Liver neutral lipids in C57BL/6N mice fed a high-fat versus control diet (1 to 241 of 482)

Adult male C57BL/6N mice were fed either a 60% high-fat diet or a control diet from six weeks of age, after a saline injection as pups. Their livers were analysed for triglycerides, diglycerides, cholesteryl esters and sphingolipids. Long-term high-fat feeding typically causes fatty liver (steatosis), in which triglycerides accumulate in hepatocytes.

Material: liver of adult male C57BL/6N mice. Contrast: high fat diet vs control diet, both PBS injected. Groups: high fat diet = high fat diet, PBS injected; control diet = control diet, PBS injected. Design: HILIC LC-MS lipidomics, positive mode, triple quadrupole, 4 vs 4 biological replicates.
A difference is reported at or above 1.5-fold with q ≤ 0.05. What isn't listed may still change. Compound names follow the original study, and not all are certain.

Of 829 compounds tested, 482 were higher and none lower in “high fat diet” than in “control diet”.

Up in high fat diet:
  TG 18:3_42:11 — 22×, 2/2 agree
  TG 16:0_44:11 — 19×, 4/4 agree
  TG 16:1_44:10 — 19×, 4/4 agree
  TG 22:6_36:1 — 18×, 4/4 agree
  TG 20:3_42:6 — 18×, 4/4 agree
  TG 18:3_42:4 — 18×, 4/4 agree
  TG 22:5_40:2 — 17×, 4/4 agree
  TG 16:0_44:10 — 17×, 4/4 agree
  TG 22:4_38:6 — 17×, 4/4 agree
  TG 16:0_44:12 — 16×, 4/4 agree
  TG 22:4_40:7 — 16×, 4/4 agree
  TG 20:4_34:0 — 16×, 4/4 agree
  TG 22:6_42:5 — 16×, 4/4 agree
  TG 18:0_40:5 — 16×, 4/4 agree
  TG 22:6_32:0 — 15×, 4/4 agree
  TG 20:3_44:10 — 15×, 4/4 agree
  TG 22:4_34:1 — 15×, 4/4 agree
  TG 22:4_38:7 — 15×, 4/4 agree
  TG 20:3_40:6 — 15×, 4/4 agree
  TG 22:6_42:4 — 15×, 4/4 agree
  TG 18:1_34:0 — 14×, 4/4 agree
  TG 22:5_40:5 — 14×, 4/4 agree
  TG 22:4_38:5 — 14×, 4/4 agree
  TG 16:0_40:5 — 14×, 4/4 agree
  TG 22:5_34:1 — 14×, 4/4 agree
  TG 16:0_40:4 — 14×, 4/4 agree
  TG 22:4_38:2 — 13×, 4/4 agree
  TG 18:1_44:9 — 13×, 4/4 agree
  TG 16:0_44:9 — 13×, 4/4 agree
  TG 22:5_36:1 — 13×, 4/4 agree
  TG 22:4_38:3 — 13×, 4/4 agree
  TG 22:5_40:6 — 13×, 4/4 agree
  TG 20:3_40:5 — 13×, 4/4 agree
  TG 22:5_38:6 — 13×, 4/4 agree
  TG 22:6_34:0 — 13×, 4/4 agree
  TG 22:5_32:0 — 13×, 4/4 agree
  TG 22:6_38:6 — 12×, 4/4 agree
  TG 16:0_40:7 — 12×, 4/4 agree
  TG 20:2_40:2 — 12×, 4/4 agree
  TG 16:0_42:11 — 12×, 4/4 agree
  TG 16:1_44:11 — 12×, 4/4 agree
  TG 20:4_36:1 — 12×, 4/4 agree
  TG 22:6_40:5 — 12×, 4/4 agree
  TG 16:0_42:10 — 12×, 4/4 agree
  TG 18:0_36:2 — 12×, 4/4 agree
  TG 22:6_34:1 — 12×, 4/4 agree
  TG 18:0_44:9 — 11×, 4/4 agree
  TG 20:5_40:2 — 11×, 4/4 agree
  TG 22:6_38:4 — 11×, 4/4 agree
  TG 18:0_34:1 — 11×, 4/4 agree
  TG 22:4_40:6 — 11×, 4/4 agree
  TG 22:6_40:4 — 11×, 4/4 agree
  TG 22:5_38:5 — 11×, 4/4 agree
  TG 16:0_40:6 — 11×, 4/4 agree
  TG 20:4_34:1 — 11×, 4/4 agree
  TG 22:2_36:1 — 11×, 4/4 agree
  TG 20:4_42:6 — 11×, 4/4 agree
  TG 22:5_40:10 — 11×, 4/4 agree
  TG 16:1_40:5 — 11×, 4/4 agree
  TG 22:4_32:0 — 11×, 4/4 agree
  TG 18:1_36:1 — 11×, 4/4 agree
  TG 18:1_42:5 — 11×, 4/4 agree
  TG 22:6_38:5 — 11×, 4/4 agree
  TG 22:4_36:2 — 11×, 4/4 agree
  TG 20:3_38:6 — 11×, 4/4 agree
  TG 16:0_42:9 — 11×, 4/4 agree
  TG 18:1_44:11 — 11×, 4/4 agree
  TG 16:0_44:6 — 11×, 4/4 agree
  TG 18:0_44:10 — 10×, 4/4 agree
  TG 22:5_44:8 — 10×, 4/4 agree
  TG 16:0_36:1 — 10×, 4/4 agree
  TG 18:0_38:2 — 10×, 4/4 agree
  TG 20:4_40:6 — 10×, 4/4 agree
  TG 22:4_40:2 — 10×, 4/4 agree
  TG 22:6_40:6 — 10×, 4/4 agree
  TG 18:0_38:3 — 10×, 4/4 agree
  TG 18:0_40:6 — 10×, 4/4 agree
  TG 18:1_44:6 — 10×, 4/4 agree
  TG 22:6_38:2 — 10×, 4/4 agree
  TG 22:4_36:1 — 10×, 4/4 agree
  TG 20:3_40:3 — 10×, 4/4 agree
  TG 18:1_34:1 — 10×, 4/4 agree
  TG 18:1_38:6 — 10×, 4/4 agree
  TG 20:3_36:1 — 9.9×, 4/4 agree
  TG 16:0_38:2 — 9.9×, 4/4 agree
  TG 16:0_36:2 — 9.9×, 4/4 agree
  TG 20:3_34:1 — 9.9×, 4/4 agree
  TG 22:5_40:4 — 9.8×, 4/4 agree
  TG 18:0_42:6 — 9.8×, 4/4 agree
  TG 16:1_36:1 — 9.8×, 4/4 agree
  TG 22:5_38:2 — 9.8×, 4/4 agree
  TG 16:1_44:12 — 9.8×, 4/4 agree
  TG 22:5_36:2 — 9.8×, 4/4 agree
  TG 22:4_42:8 — 9.8×, 4/4 agree
  TG 20:3_40:7 — 9.7×, 4/4 agree
  TG 22:4_34:2 — 9.7×, 4/4 agree
  TG 20:4_38:6 — 9.7×, 4/4 agree
  TG 18:0_40:4 — 9.6×, 4/4 agree
  TG 18:0_36:1 — 9.6×, 4/4 agree
  TG 20:3_40:4 — 9.6×, 4/4 agree
  TG 18:2_34:0 — 9.6×, 4/4 agree
  TG 16:1_44:7 — 9.5×, 3/3 agree
  TG 18:1_44:10 — 9.5×, 4/4 agree
  TG 16:1_42:5 — 9.5×, 4/4 agree
  TG 16:1_34:0 — 9.3×, 4/4 agree
  TG 20:5_34:0 — 9.3×, 4/4 agree
  TG 18:0_42:10 — 9.3×, 4/4 agree
  TG 18:0_38:5 — 9.2×, 4/4 agree
  TG 22:4_40:5 — 9.2×, 4/4 agree
  TG 16:0_42:5 — 9.2×, 4/4 agree
  TG 20:4_40:5 — 9.2×, 4/4 agree
  TG 16:1_40:6 — 9.2×, 4/4 agree
  TG 18:1_40:2 — 9.1×, 4/4 agree
  TG 16:0_38:5 — 9×, 4/4 agree
  TG 20:2_34:1 — 9×, 4/4 agree
  TG 20:2_42:5 — 9×, 4/4 agree
  TG 18:1_40:5 — 9×, 4/4 agree
  TG 20:5_42:7 — 9×, 4/4 agree
  TG 18:1_38:2 — 8.9×, 4/4 agree
  TG 18:0_38:4 — 8.9×, 4/4 agree
  TG 20:2_36:1 — 8.9×, 4/4 agree
  TG 22:2_34:1 — 8.9×, 4/4 agree
  TG 18:0_32:1 — 8.9×, 4/4 agree
  TG 16:1_40:7 — 8.9×, 4/4 agree
  TG 20:3_32:0 — 8.9×, 4/4 agree
  TG 20:2_40:7 — 8.8×, 4/4 agree
  TG 18:1_32:0 — 8.8×, 4/4 agree
  TG 20:4_38:2 — 8.8×, 4/4 agree
  TG 16:0_38:6 — 8.8×, 4/4 agree
  TG 22:6_38:3 — 8.8×, 4/4 agree
  TG 20:3_38:2 — 8.8×, 4/4 agree
  TG 20:4_36:2 — 8.8×, 4/4 agree
  TG 44:10_22:6 — 8.7×, 4/4 agree
  TG 16:1_38:2 — 8.7×, 4/4 agree
  TG 20:2_40:5 — 8.7×, 4/4 agree
  TG 18:1_40:10 — 8.7×, 4/4 agree
  TG 18:1_38:4 — 8.6×, 4/4 agree
  TG 16:0_38:4 — 8.6×, 4/4 agree
  TG 18:0_40:9 — 8.6×, 4/4 agree
  TG 20:5_36:1 — 8.6×, 4/4 agree
  TG 18:0_40:8 — 8.6×, 4/4 agree
  TG 16:0_34:1 — 8.6×, 4/4 agree
  TG 20:5_32:0 — 8.5×, 4/4 agree
  TG 18:0_42:8 — 8.5×, 4/4 agree
  TG 20:5_40:4 — 8.5×, 4/4 agree
  TG 20:2_32:0 — 8.5×, 4/4 agree
  TG 18:0_40:7 — 8.4×, 4/4 agree
  TG 20:4_40:7 — 8.4×, 4/4 agree
  TG 18:1_40:6 — 8.4×, 4/4 agree
  TG 18:1_42:10 — 8.4×, 4/4 agree
  TG 16:1_40:4 — 8.4×, 4/4 agree
  TG 22:5_38:3 — 8.4×, 4/4 agree
  TG 20:5_40:5 — 8.4×, 4/4 agree
  TG 22:6_40:3 — 8.4×, 4/4 agree
  TG 18:1_40:7 — 8.3×, 4/4 agree
  TG 22:4_32:1 — 8.3×, 4/4 agree
  TG 18:0_32:0 — 8.3×, 4/4 agree
  TG 22:6_40:7 — 8.3×, 4/4 agree
  TG 16:0_42:6 — 8.2×, 4/4 agree
  TG 22:5_38:4 — 8.2×, 4/4 agree
  TG 22:6_38:7 — 8.2×, 4/4 agree
  TG 20:4_32:0 — 8.2×, 4/4 agree
  TG 22:2_38:4 — 8.1×, 4/4 agree
  TG 20:5_34:1 — 8.1×, 4/4 agree
  TG 22:5_38:7 — 8.1×, 4/4 agree
  TG 18:1_38:5 — 8.1×, 4/4 agree
  TG 16:1_42:10 — 8.1×, 4/4 agree
  TG 18:1_42:9 — 8.1×, 4/4 agree
  TG 20:3_38:4 — 8.1×, 4/4 agree
  TG 22:2_40:2 — 8×, 3/3 agree
  TG 22:5_40:7 — 8×, 4/4 agree
  TG 16:0_34:0 — 8×, 4/4 agree
  TG 18:1_42:11 — 8×, 4/4 agree
  TG 18:1_40:4 — 8×, 4/4 agree
  TG 16:0_44:8 — 7.9×, 4/4 agree
  TG 22:6_36:2 — 7.9×, 4/4 agree
  TG 16:1_36:2 — 7.9×, 4/4 agree
  TG 18:1_38:8 — 7.9×, 4/4 agree
  TG 18:1_36:2 — 7.9×, 4/4 agree
  TG 22:4_38:4 — 7.8×, 4/4 agree
  TG 20:2_36:2 — 7.8×, 4/4 agree
  TG 22:5_42:5 — 7.8×, 4/4 agree
  TG 20:2_38:6 — 7.8×, 4/4 agree
  TG 22:5_42:6 — 7.8×, 4/4 agree
  TG 22:4_34:3 — 7.7×, 4/4 agree
  TG 22:6_42:7 — 7.7×, 4/4 agree
  TG 22:6_32:1 — 7.7×, 4/4 agree
  TG 18:0_38:6 — 7.7×, 4/4 agree
  TG 22:2_34:3 — 7.7×, 4/4 agree
  TG 20:2_38:7 — 7.7×, 4/4 agree
  TG 20:2_40:6 — 7.7×, 4/4 agree
  TG 20:3_36:2 — 7.7×, 4/4 agree
  TG 16:0_42:4 — 7.7×, 4/4 agree
  TG 16:0_38:3 — 7.6×, 4/4 agree
  TG 20:2_38:5 — 7.6×, 4/4 agree
  TG 20:3_38:5 — 7.6×, 4/4 agree
  TG 20:4_40:3 — 7.5×, 4/4 agree
  TG 20:3_38:3 — 7.5×, 4/4 agree
  TG 18:0_42:11 — 7.4×, 3/3 agree
  TG 18:0_44:6 — 7.4×, 2/2 agree
  TG 16:0_44:7 — 7.4×, 4/4 agree
  TG 20:5_38:6 — 7.4×, 4/4 agree
  TG 20:3_34:2 — 7.4×, 4/4 agree
  TG 16:0_40:2 — 7.4×, 4/4 agree
  TG 22:2_36:2 — 7.4×, 4/4 agree
  TG 18:1_44:8 — 7.4×, 4/4 agree
  TG 20:5_42:9 — 7.3×, 4/4 agree
  TG 18:0_44:8 — 7.3×, 4/4 agree
  TG 18:0_34:2 — 7.3×, 4/4 agree
  TG 18:0_40:2 — 7.3×, 4/4 agree
  TG 22:2_34:4 — 7.3×, 4/4 agree
  TG 18:1_42:4 — 7.3×, 4/4 agree
  TG 18:0_38:7 — 7.3×, 4/4 agree
  TG 20:4_38:8 — 7.2×, 4/4 agree
  TG 18:1_42:6 — 7.2×, 4/4 agree
  TG 18:2_44:12 — 7.2×, 4/4 agree
  TG 16:1_34:1 — 7.2×, 4/4 agree
  TG 18:0_36:3 — 7.2×, 4/4 agree
  TG 20:2_38:2 — 7.2×, 4/4 agree
  TG 18:0_42:9 — 7.1×, 4/4 agree
  TG 20:4_38:5 — 7.1×, 4/4 agree
  TG 20:4_44:11 — 7.1×, 3/3 agree
  TG 20:4_38:3 — 7.1×, 4/4 agree
  TG 16:1_42:4 — 7×, 3/3 agree
  TG 22:6_40:2 — 7×, 4/4 agree
  TG 16:0_44:4 — 7×, 4/4 agree
  TG 16:0_42:7 — 7×, 4/4 agree
  TG 20:4_42:7 — 7×, 4/4 agree
  TG 20:4_44:8 — 7×, 4/4 agree
  TG 16:0_32:0 — 7×, 4/4 agree
  TG 18:1_40:3 — 6.9×, 4/4 agree
  TG 20:4_34:2 — 6.9×, 4/4 agree
  TG 18:1_44:12 — 6.9×, 4/4 agree
  TG 22:6_42:6 — 6.9×, 4/4 agree
  TG 20:4_42:5 — 6.8×, 4/4 agree
  TG 22:4_36:3 — 6.8×, 4/4 agree
  TG 18:0_40:3 — 6.8×, 4/4 agree
  TG 22:5_32:1 — 6.8×, 4/4 agree
  TG 22:5_34:2 — 6.8×, 4/4 agree
  TG 20:4_32:1 — 6.8×, 4/4 agree
  TG 18:1_32:1 — 6.8×, 4/4 agree

Every clear change is an increase, and the strongest are in triglycerides with long polyunsaturated chains, including docosahexaenoate- and arachidonate-containing species. This is consistent with hepatic triglyceride accumulation on a high-fat diet.